Uncharacterized protein (LOC100526984), Glycine max [C6T2Y2]

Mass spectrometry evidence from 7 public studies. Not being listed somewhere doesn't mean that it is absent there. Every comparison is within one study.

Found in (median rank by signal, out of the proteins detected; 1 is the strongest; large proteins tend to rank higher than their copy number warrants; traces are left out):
tempeh (microbial community with Glycine max)	#380 of 1100 (1 study)
root	#900 of 5500 (1 study)
radicle	#680 of 3100 (1 study)
leaf	#910 of 4500 (2 studies, 840 to 980)
alternative protein food	#980 of 4300 (1 study)
seed	#1900 of 3500 (1 study)